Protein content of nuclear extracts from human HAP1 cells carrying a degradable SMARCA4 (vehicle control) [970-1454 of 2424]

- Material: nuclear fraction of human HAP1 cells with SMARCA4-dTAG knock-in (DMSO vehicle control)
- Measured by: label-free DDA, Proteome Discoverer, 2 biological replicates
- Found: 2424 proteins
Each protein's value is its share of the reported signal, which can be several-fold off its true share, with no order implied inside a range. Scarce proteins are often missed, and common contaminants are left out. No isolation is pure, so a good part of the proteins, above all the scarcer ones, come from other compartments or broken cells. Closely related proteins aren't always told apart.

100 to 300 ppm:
ATP-binding cassette sub-family D member 3 (ABCD3); Beta-adducin (ADD2); Chromatin assembly factor 1 subunit A (CHAF1A); Chromodomain-helicase-DNA-binding protein 1 (CHD1); Chromodomain-helicase-DNA-binding protein 7 (CHD7); Calponin-3 (CNN3); DnaJ homolog subfamily A member 3, mitochondrial (DNAJA3); Dedicator of cytokinesis protein 7 (DOCK7); Dystonin (DST); Polycomb protein EED (EED); Interferon-induced, double-stranded RNA-activated protein kinase (EIF2AK2); Eukaryotic translation initiation factor 3 subunit A (EIF3A); Eukaryotic translation initiation factor 5A-1 (EIF5A); Ribosomal RNA small subunit methyltransferase NEP1 (EMG1); Integrator complex subunit 13 (INTS13); Integrator complex subunit 7 (INTS7); Pre-mRNA-splicing factor ISY1 homolog (ISY1); Protein LSM14 homolog A (LSM14A); ATPase MORC2 (MORC2); Tudor-interacting repair regulator protein (NUDT16L1); Arginine/serine-rich protein PNISR (PNISR); RNA-binding protein PNO1 (PNO1); Periodic tryptophan protein 2 homolog (PWP2); RNA-binding protein 5 (RBM5); RNA binding motif protein, X-linked-like-1 (RBMXL1); Replication protein A 14 kDa subunit (RPA3); Large ribosomal subunit protein eL32 (RPL32).
Large ribosomal subunit protein eL43 (RPL37A); Protein SDA1 homolog (SDAD1); Mitochondrial 2-oxoglutarate/malate carrier protein (SLC25A11); Transcription elongation factor A protein 1 (TCEA1); Transmembrane emp24 domain-containing protein 10 (TMED10); Cytochrome b-c1 complex subunit 1, mitochondrial (UQCRC1); WD repeat-containing protein 75 (WDR75); 14-3-3 protein theta (YWHAQ).

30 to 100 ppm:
Protein AATF (AATF); Iron-sulfur clusters transporter ABCB7, mitochondrial (ABCB7); ATP-binding cassette sub-family E member 1 (ABCE1); Alpha-actinin-1 (ACTN1); Actin-related protein 2 (ACTR2); Actin-related protein 8 (ACTR8); AF4/FMR2 family member 4 (AFF4); Acylglycerol kinase, mitochondrial (AGK); Neuroblast differentiation-associated protein AHNAK (AHNAK); Adenylate kinase 2, mitochondrial (AK2); A-kinase anchor protein 1, mitochondrial (AKAP1); RNA demethylase ALKBH5 (ALKBH5).
Anaphase-promoting complex subunit 2 (ANAPC2); AP-2 complex subunit alpha-2 (AP2A2); AP-2 complex subunit beta (AP2B1); AP-2 complex subunit mu (AP2M1); AT-rich interactive domain-containing protein 3B (ARID3B); AT-rich interactive domain-containing protein 4B (ARID4B); ADP-ribosylation factor-like protein 6-interacting protein 4 (ARL6IP4); Actin-related protein 2/3 complex subunit 1A (ARPC1A); Actin-related protein 2/3 complex subunit 1B (ARPC1B); Phospholipid-transporting ATPase IG (ATP11C); ATP synthase subunit epsilon-like protein, mitochondrial (ATP5F1EP2); ATPase inhibitor, mitochondrial (ATP5IF1).
Ataxin-2-like protein (ATXN2L); Aurora kinase B (AURKB); BPTF-associated chromatin complex component 1 (BACC1); BRCA1-associated RING domain protein 1 (BARD1); Bromodomain adjacent to zinc finger domain protein 2A (BAZ2A); HMG box transcription factor BBX (BBX); B-cell receptor-associated protein 31 (BCAP31); Branched-chain alpha-ketoacid dehydrogenase kinase (BCKDK); BCL-6 corepressor-like protein 1 (BCORL1); Basigin (BSG); 18S rRNA (guanine-N(7))-methyltransferase (BUD23); Protein BUD31 homolog (BUD31).
Bystin (BYSL); Uncharacterized protein C11orf98 (C11orf98); UPF0711 protein C18orf21 (C18orf21); Leydig cell tumor 10 kDa protein homolog (C19orf53); Complement C3 (C3); Caspase activity and apoptosis inhibitor 1 (CAAP1); Calcyclin-binding protein (CACYBP); Cullin-associated NEDD8-dissociated protein 1 (CAND1); F-actin-capping protein subunit alpha-2 (CAPZA2); E3 ubiquitin-protein ligase Hakai (CBLL1); Chromobox protein homolog 8 (CBX8); Thyroid transcription factor 1-associated protein 26 (CCDC59).
G2/mitotic-specific cyclin-B2 (CCNB2); Cyclin-K (CCNK); T-complex protein 1 subunit epsilon (CCT5); Cell division cycle protein 16 homolog (CDC16); Cell division control protein 42 homolog (CDC42); Cell division cycle-associated protein 2 (CDCA2); Sororin (CDCA5); Cyclin-dependent kinase 13 (CDK13); Centrosomal protein of 131 kDa (CEP131); Centrosome-associated protein 350 (CEP350); Centrosomal protein of 44 kDa (CEP44); Centrin-2 (CETN2).
Cilia- and flagella-associated protein 20 (CFAP20); Chromosome alignment-maintaining phosphoprotein 1 (CHAMP1); MICOS complex subunit MIC19 (CHCHD3); Chromatin accessibility complex protein 1 (CHRAC1); Cytoskeleton-associated protein 2 (CKAP2); CAP-Gly domain-containing linker protein 2 (CLIP2); Polyribonucleotide 5'-hydroxyl-kinase Clp1 (CLP1); Mitochondrial disaggregase (CLPB); ATP-dependent Clp protease proteolytic subunit, mitochondrial (CLPP); Clathrin light chain B (CLTB); CCHC-type zinc finger nucleic acid binding protein (CNBP); Cytochrome c oxidase assembly factor 3 homolog, mitochondrial (COA3).
Coatomer subunit alpha (COPA); Coatomer subunit beta' (COPB2); Cytochrome c oxidase subunit 6A1, mitochondrial (COX6A1); Cytochrome c oxidase subunit 6C (COX6C); Capping protein-inhibiting regulator of actin dynamics (CRACD); Cyclic AMP-responsive element-binding protein 1 (CREB1); Citrate synthase, mitochondrial (CS); Exportin-2 (CSE1L); Casein kinase I isoform delta (CSNK1D); Casein kinase I isoform epsilon (CSNK1E); Catenin beta-1 (CTNNB1); Cullin-1 (CUL1).
Homeobox protein cut-like 1 (CUX1); Spliceosome-associated protein CWC27 homolog (CWC27); Cytochrome b5 type B (CYB5B); Cytochrome c1, heme protein, mitochondrial (CYC1); Dachshund homolog 1 (DACH1); Small ribosomal subunit protein mS29 (DAP3); Lipoamide acyltransferase component of branched-chain alpha-keto acid dehydrogenase complex, mitochondrial (DBT); DDB1- and CUL4-associated factor 7 (DCAF7); DNA damage-binding protein 2 (DDB2); Probable ATP-dependent RNA helicase DDX27 (DDX27); Density-regulated protein (DENR); 7-dehydrocholesterol reductase (DHCR7).
Pre-mRNA-splicing factor ATP-dependent RNA helicase DHX16 (DHX16); Probable ATP-dependent RNA helicase DHX35 (DHX35); ATP-dependent DNA/RNA helicase DHX36 (DHX36); Pre-mRNA-splicing factor ATP-dependent RNA helicase PRP16 (DHX38); Disks large homolog 1 (DLG1); DNA methyltransferase 1-associated protein 1 (DMAP1); DnaJ homolog subfamily A member 1 (DNAJA1); DnaJ homolog subfamily B member 1 (DNAJB1); DnaJ homolog subfamily B member 4 (DNAJB4); DnaJ homolog subfamily C member 17 (DNAJC17); DnaJ homolog subfamily C member 9 (DNAJC9); Dynamin-2 (DNM2).
Zinc finger protein ubi-d4 (DPF2); Cytoplasmic dynein 1 light intermediate chain 2 (DYNC1LI2); Transcription factor COE3 (EBF3); 3-beta-hydroxysteroid-Delta(8),Delta(7)-isomerase (EBP); Elongation factor 1-alpha 2 (EEF1A2); Elongation factor 1-beta (EEF1B2); Elongation factor 1-delta (EEF1D); EF-hand domain-containing protein D2 (EFHD2); Eukaryotic translation initiation factor 1 (EIF1); Eukaryotic translation initiation factor 1A, X-chromosomal (EIF1AX); Eukaryotic translation initiation factor 3 subunit B (EIF3B); Eukaryotic translation initiation factor 3 subunit C (EIF3C).
Eukaryotic translation initiation factor 3 subunit E (EIF3E); Eukaryotic translation initiation factor 3 subunit I (EIF3I); Eukaryotic translation initiation factor 3 subunit K (EIF3K); Eukaryotic translation initiation factor 4 gamma 1 (EIF4G1); Echinoderm microtubule-associated protein-like 3 (EML3); Protein enabled homolog (ENAH); E1A-binding protein p400 (EP400); Protein 4.1 (EPB41); Band 4.1-like protein 3 (EPB41L3); Band 4.1-like protein 5 (EPB41L5); Exosome complex component CSL4 (EXOSC1); Protein FAM98A (FAM98A).
Fanconi anemia group D2 protein (FANCD2); Phenylalanine--tRNA ligase alpha subunit (FARSA); Flotillin-1 (FLOT1); Flotillin-2 (FLOT2); Fragile X messenger ribonucleoprotein 1 (FMR1); pre-rRNA 2'-O-ribose RNA methyltransferase FTSJ3 (FTSJ3); RNA-binding protein FXR2 (FXR2); Large ribosomal subunit protein mL64 (GADD45GIP1); Polypeptide N-acetylgalactosaminyltransferase 2 (GALNT2); Transcriptional repressor p66-beta (GATAD2B); Growth hormone-inducible transmembrane protein (GHITM); Glutamate dehydrogenase 1, mitochondrial (GLUD1).
Guanine nucleotide-binding protein G(i) subunit alpha-2 (GNAI2); Guanine nucleotide-binding protein G(I)/G(S)/G(T) subunit beta-1 (GNB1); Nucleolar GTP-binding protein 2 (GNL2); Guanine nucleotide-binding protein-like 3-like protein (GNL3L); Golgi integral membrane protein 4 (GOLIM4); Golgi reassembly-stacking protein 2 (GORASP2); Glycerol-3-phosphate dehydrogenase, mitochondrial (GPD2); G-patch domain and KOW motifs-containing protein (GPKOW); General transcription factor IIF subunit 1 (GTF2F1); General transcription factor IIF subunit 2 (GTF2F2); General transcription factor IIH subunit 4 (GTF2H4); G2 and S phase-expressed protein 1 (GTSE1).
Histone H2A type 2-C (H2AC20); Histone H2A type 2-B (H2AC21); Histone H2A.V (H2AZ2); Holocytochrome c-type synthase (HCCS); Histone deacetylase 1 (HDAC1); Helicase-like transcription factor (HLTF); High mobility group protein HMGI-C (HMGA2); Homer protein homolog 1 (HOMER1); Homeobox protein Hox-A13 (HOXA13); 3-hydroxyacyl-CoA dehydrogenase type-2 (HSD17B10); Peroxisomal multifunctional enzyme type 2 (HSD17B4); Endoplasmin (HSP90B1).
Heat shock 70 kDa protein 4 (HSPA4); Heat shock 70 kDa protein 4L (HSPA4L); Insulin-like growth factor 2 mRNA-binding protein 2 (IGF2BP2); Insulin-like growth factor 2 mRNA-binding protein 3 (IGF2BP3); Chromatin-remodeling ATPase INO80 (INO80); Integrator complex subunit 10 (INTS10); Integrator complex subunit 11 (INTS11); Integrator complex subunit 12 (INTS12); Integrator complex subunit 14 (INTS14); Integrator complex subunit 2 (INTS2); Integrator complex subunit 6 (INTS6); Integrator complex subunit 8 (INTS8).
Integrator complex subunit 9 (INTS9); Importin-5 (IPO5); IST1 homolog (IST1); Jupiter microtubule associated homolog 1 (JPT1); Lysine--tRNA ligase (KARS1); Histone acetyltransferase KAT7 (KAT7); Uncharacterized protein KIAA1671 (KIAA1671); Kinesin-like protein KIF20B (KIF20B); Small kinetochore-associated protein (KNSTRN); Importin subunit alpha-5 (KPNA1); Importin subunit alpha-4 (KPNA3); GTPase KRas (KRAS).
KRR1 small subunit processome component homolog (KRR1); Lethal(3)malignant brain tumor-like protein 3 (L3MBTL3); Serine beta-lactamase-like protein LACTB, mitochondrial (LACTB); La-related protein 7 (LARP7); L-lactate dehydrogenase B chain (LDHB); Lamin-B1 (LMNB1); Leucine-rich repeat and calponin homology domain-containing protein 2 (LRCH2); Leucine-rich repeat flightless-interacting protein 2 (LRRFIP2); Large subunit GTPase 1 homolog (LSG1); Microtubule-actin cross-linking factor 1, isoforms 1/2/3/4/5 (MACF1); Protein MAK16 homolog (MAK16); Mesencephalic astrocyte-derived neurotrophic factor (MANF).
Amine oxidase [flavin-containing] A (MAOA); Microtubule-associated protein 1 light chain 3 beta (MAP1LC3B); Serine/threonine-protein kinase MARK2 (MARK2); Methionine--tRNA ligase, cytoplasmic (MARS1); Mitochondrial antiviral-signaling protein (MAVS); Malonyl-CoA-acyl carrier protein transacylase, mitochondrial (MCAT); Malignant T-cell-amplified sequence 1 (MCTS1); Midkine (MDK); Mediator of RNA polymerase II transcription subunit 12 (MED12); Mediator of RNA polymerase II transcription subunit 15 (MED15); Mediator of RNA polymerase II transcription subunit 17 (MED17); Mediator of RNA polymerase II transcription subunit 20 (MED20).
Mediator of RNA polymerase II transcription subunit 24 (MED24); Mediator of RNA polymerase II transcription subunit 28 (MED28); Mediator of RNA polymerase II transcription subunit 31 (MED31); Mediator of RNA polymerase II transcription subunit 4 (MED4); Menin (MEN1); Microsomal glutathione S-transferase 1 (MGST1); Mitotic deacetylase-associated SANT domain protein (MIDEAS); GATOR2 complex protein MIOS (MIOS); Protein ENL (MLLT1); Multiple myeloma tumor-associated protein 2 (MMTAG2); Mannosyl-oligosaccharide glucosidase (MOGS); rRNA methyltransferase 3, mitochondrial (MRM3).
Large ribosomal subunit protein uL11m (MRPL11); Small ribosomal subunit protein mS40 (MRPS18B); Small ribosomal subunit protein mS22 (MRPS22); Small ribosomal subunit protein mS23 (MRPS23); Small ribosomal subunit protein bS1m (MRPS28); Small ribosomal subunit protein uS7m (MRPS7); Small ribosomal subunit protein uS9m (MRPS9); Ribosome-recycling factor, mitochondrial (MRRF); DNA mismatch repair protein Msh6 (MSH6); Male-specific lethal 1 homolog (MSL1); Cytochrome c oxidase subunit 2 (MT-CO2); Mitochondrial carrier homolog 2 (MTCH2).
Monofunctional C1-tetrahydrofolate synthase, mitochondrial (MTHFD1L); Mevalonate kinase (MVK); Unconventional myosin-XVIIIa (MYO18A); Unconventional myosin-Ib (MYO1B); Unconventional myosin-Ic (MYO1C); Alpha-soluble NSF attachment protein (NAPA); Nuclear cap-binding protein subunit 2 (NCBP2); Cytochrome c oxidase subunit NDUFA4 (NDUFA4); NADH dehydrogenase [ubiquinone] 1 alpha subcomplex subunit 8 (NDUFA8); NADH dehydrogenase [ubiquinone] 1 alpha subcomplex subunit 9, mitochondrial (NDUFA9); NADH dehydrogenase [ubiquinone] 1 beta subcomplex subunit 10 (NDUFB10); NADH dehydrogenase [ubiquinone] 1 beta subcomplex subunit 11, mitochondrial (NDUFB11).
NADH dehydrogenase [ubiquinone] iron-sulfur protein 3, mitochondrial (NDUFS3); Negative elongation factor A (NELFA); Negative elongation factor B (NELFB); Negative elongation factor E (NELFE); Nuclear factor 1 C-type (NFIC); Nuclear factor related to kappa-B-binding protein (NFRKB); Neuroguidin (NGDN); Nipped-B-like protein (NIPBL); Nicotinamide/nicotinic acid mononucleotide adenylyltransferase 1 (NMNAT1); U3 small nucleolar RNA-associated protein NOL7 (NOL7); H/ACA ribonucleoprotein complex subunit 3 (NOP10); Nucleolar protein 16 (NOP16).
Histone-lysine N-methyltransferase NSD3 (NSD3); Non-structural maintenance of chromosomes element 4 homolog A (NSMCE4A); Endonuclease III-like protein 1 (NTHL1); Nuclear pore complex protein Nup107 (NUP107); Nuclear pore complex protein Nup133 (NUP133); Nuclear pore complex protein Nup153 (NUP153); Nuclear pore complex protein Nup155 (NUP155); Nuclear pore complex protein Nup160 (NUP160); Nuclear pore complex protein Nup85 (NUP85); Nuclear pore complex protein Nup93 (NUP93); Nuclear pore complex protein Nup98-Nup96 (NUP98); Nuclear valosin-containing protein-like (NVL).
OCIA domain-containing protein 1 (OCIAD1); Origin recognition complex subunit 5 (ORC5); Homeobox protein OTX2 (OTX2); Prolyl 3-hydroxylase 1 (P3H1); Polyadenylate-binding protein 4 (PABPC4); Serine/threonine-protein kinase PAK 4 (PAK4); Poly(A)-specific ribonuclease PARN (PARN); Pericentriolar material 1 protein (PCM1); Proliferating cell nuclear antigen (PCNA); Pyruvate dehydrogenase protein X component, mitochondrial (PDHX); Protein disulfide-isomerase A3 (PDIA3); PDZ and LIM domain protein 7 (PDLIM7).
Membrane-associated progesterone receptor component 1 (PGRMC1); Polyhomeotic-like protein 2 (PHC2); Lysine-specific demethylase PHF2 (PHF2); Phosphatidylinositol-binding clathrin assembly protein (PICALM); Plastin-1 (PLS1); Polyribonucleotide nucleotidyltransferase 1, mitochondrial (PNPT1); Pogo transposable element with ZNF domain (POGZ); DNA polymerase alpha catalytic subunit (POLA1); DNA polymerase beta (POLB); DNA polymerase epsilon subunit 3 (POLE3); DNA-directed RNA polymerases I and III subunit RPAC2 (POLR1D); DNA-directed RNA polymerases I, II, and III subunit RPABC5 (POLR2L).
POU domain, class 5, transcription factor 1 (POU5F1); Periphilin-1 (PPHLN1); Peptidyl-prolyl cis-trans isomerase-like 1 (PPIL1); Neurabin-1 (PPP1R9A); Neurabin-2 (PPP1R9B); Polyglutamine-binding protein 1 (PQBP1); Proline-rich protein PRCC (PRCC); Proline-rich protein 36 (PRR36); Protein PRRC2A (PRRC2A); Protein PRRC2C (PRRC2C); 26S proteasome regulatory subunit 8 (PSMC5); Proline/serine-rich coiled-coil protein 1 (PSRC1).
Proline-serine-threonine phosphatase-interacting protein 2 (PSTPIP2); Polypyrimidine tract-binding protein 2 (PTBP2); Polypyrimidine tract-binding protein 3 (PTBP3); Pentatricopeptide repeat-containing protein 2, mitochondrial (PTCD2); Small ribosomal subunit protein mS39 (PTCD3); Prostaglandin E synthase 3 (PTGES3); Periodic tryptophan protein 1 homolog (PWP1); Glutamine--tRNA ligase (QARS1); Ras-related protein Rab-11A (RAB11A); Ras-related protein Rab-14 (RAB14); Ras-related protein Rab-1A (RAB1A); Ras-related protein Rab-2A (RAB2A).
Ras-related protein Rab-35 (RAB35); Ras-related protein Rab-5C (RAB5C); Ras-related protein Rab-7a (RAB7A); Ras-related C3 botulinum toxin substrate 1 (RAC1); E3 ubiquitin-protein ligase RAD18 (RAD18); mRNA export factor RAE1 (RAE1); Arginine--tRNA ligase, cytoplasmic (RARS1); Retinoblastoma-associated protein (RB1); Putative RNA-binding protein 15B (RBM15B); Probable RNA-binding protein 19 (RBM19); Pre-mRNA-splicing factor RBM22 (RBM22); RNA-binding protein 4 (RBM4).
REST corepressor 1 (RCOR1); E3 ubiquitin-protein ligase BRE1B (RNF40); mRNA cap guanine-N(7) methyltransferase (RNMT); Large ribosomal subunit protein eL19 (RPL19); Ribosomal protein eL22-like (RPL22L1); Large ribosomal subunit protein eL29 (RPL29); Ribonuclease P protein subunit p30 (RPP30); Regulation of nuclear pre-mRNA domain-containing protein 1B (RPRD1B); Small ribosomal subunit protein eS17 (RPS17); Small ribosomal subunit protein eS27 (RPS27); Ribosomal RNA-processing protein 8 (RRP8); Serine/Arginine-related protein 53 (RSRC1).
Histone deacetylase complex subunit SAP130 (SAP130); SR-related and CTD-associated factor 8 (SCAF8); Vesicle-trafficking protein SEC22b (SEC22B); Protein transport protein Sec24C (SEC24C); Protein transport protein Sec61 subunit alpha isoform 1 (SEC61A1); Nucleoporin SEH1 (SEH1L); Sentrin-specific protease 3 (SENP3); Small EDRK-rich factor 2 (SERF2); Splicing factor 3B subunit 4 (SF3B4); E3 ubiquitin-protein ligase SHPRH (SHPRH); Ski-like protein (SKIL); Electrogenic aspartate/glutamate antiporter SLC25A13, mitochondrial (SLC25A13).
Ribosome biogenesis protein SLX9 homolog (SLX9); SWI/SNF-related matrix-associated actin-dependent regulator of chromatin subfamily D member 2 (SMARCD2); U4/U6.U5 small nuclear ribonucleoprotein 27 kDa protein (SNRNP27); Transcription factor Sp1 (SP1); SPATS2-like protein (SPATS2L); Helicase SRCAP (SRCAP); Splicing regulatory glutamine/lysine-rich protein 1 (SREK1); Serum response factor-binding protein 1 (SRFBP1); Signal recognition particle subunit SRP68 (SRP68); Signal recognition particle subunit SRP72 (SRP72); SRSF protein kinase 1 (SRPK1); Signal recognition particle receptor subunit alpha (SRPRA).
Signal recognition particle receptor subunit beta (SRPRB); Serine/arginine-rich splicing factor 11 (SRSF11); RNA polymerase II subunit A C-terminal domain phosphatase SSU72 (SSU72); Double-stranded RNA-binding protein Staufen homolog 1 (STAU1); Dolichyl-diphosphooligosaccharide--protein glycosyltransferase subunit STT3A (STT3A); Dolichyl-diphosphooligosaccharide--protein glycosyltransferase subunit STT3B (STT3B); Sin3 histone deacetylase corepressor complex component SDS3 (SUDS3); SURP and G-patch domain-containing protein 1 (SUGP1); Transcription elongation factor SPT4 (SUPT4H1); ATP-dependent RNA helicase SUPV3L1, mitochondrial (SUPV3L1); Surfeit locus protein 6 (SURF6); Polycomb protein SUZ12 (SUZ12).
Transcription initiation factor TFIID subunit 10 (TAF10); Transcription initiation factor TFIID subunit 2 (TAF2); Transcription initiation factor TFIID subunit 5 (TAF5); Transcription initiation factor TFIID subunit 6 (TAF6); Transcription initiation factor TFIID subunit 9B (TAF9B); F-box-like/WD repeat-containing protein TBL1XR1 (TBL1XR1); Transducin beta-like protein 2 (TBL2); Very-long-chain enoyl-CoA reductase (TECR); Telomeric repeat-binding factor 1 (TERF1); Telomeric repeat-binding factor 2-interacting protein 1 (TERF2IP); Transcription factor AP-4 (TFAP4); Alpha-globin transcription factor CP2 (TFCP2).
Cytotoxic granule associated RNA binding protein TIA1 (TIA1); Mitochondrial import inner membrane translocase subunit TIM50 (TIMM50); Mitochondrial import inner membrane translocase subunit Tim8 A (TIMM8A); Mitochondrial import inner membrane translocase subunit Tim8 B (TIMM8B); Tight junction protein 2 (TJP2); Transmembrane emp24 domain-containing protein 2 (TMED2); Transmembrane emp24 domain-containing protein 7 (TMED7); Transmembrane protein 214 (TMEM214); Transmembrane protein 33 (TMEM33); Target of EGR1 protein 1 (TOE1); Mitochondrial import receptor subunit TOM22 homolog (TOMM22); DNA topoisomerase 3-alpha (TOP3A).
Tripeptidyl-peptidase 2 (TPP2); tRNA methyltransferase 10 homolog C (TRMT10C); Multifunctional methyltransferase subunit TRM112-like protein (TRMT112); Pre-rRNA-processing protein TSR1 homolog (TSR1); Transcription termination factor 1 (TTF1); Transcription termination factor 2 (TTF2); Tubulin alpha-1A chain (TUBA1A); Tubulin beta-2B chain (TUBB2B); Tubulin beta-6 chain (TUBB6); Tubulin gamma-1 chain (TUBG1); Thioredoxin (TXN); Thioredoxin-like protein 4A (TXNL4A).
Ubiquitin-ribosomal protein eL40 fusion protein (UBA52); SUMO-conjugating enzyme UBC9 (UBE2I); Putative ubiquitin-conjugating enzyme E2 N-like (UBE2NL); Upstream-binding protein 1 (UBP1); Regulator of nonsense transcripts 1 (UPF1); Cytochrome b-c1 complex subunit 6, mitochondrial (UQCRH); Ubiquitin carboxyl-terminal hydrolase 48 (USP48); Vesicle-associated membrane protein-associated protein A (VAPA); Vesicle-associated membrane protein-associated protein B/C (VAPB); Vimentin (VIM); Vacuolar protein sorting-associated protein 72 homolog (VPS72); WD repeat-containing protein 76 (WDR76).
WD repeat-containing protein 89 (WDR89); Protein Wiz (WIZ); Tyrosine--tRNA ligase, cytoplasmic (YARS1); 14-3-3 protein beta/alpha (YWHAB); Zinc finger CCCH-type antiviral protein 1 (ZC3HAV1); Zinc finger C3HC-type protein 1 (ZC3HC1); Zinc finger CCHC domain-containing protein 8 (ZCCHC8); Zinc finger CCHC domain-containing protein 9 (ZCCHC9); Zinc finger CCHC-type and RNA-binding motif-containing protein 1 (ZCRB1); E3 ubiquitin-protein ligase ZFP91 (ZFP91); Zinc finger protein 106 (ZNF106); Zinc finger protein 148 (ZNF148).
Zinc finger protein 346 (ZNF346); Zinc finger protein 512B (ZNF512B); Zinc finger protein 687 (ZNF687); Zinc finger protein 771 (ZNF771); Zinc finger protein 777 (ZNF777); Zinc finger protein 787 (ZNF787).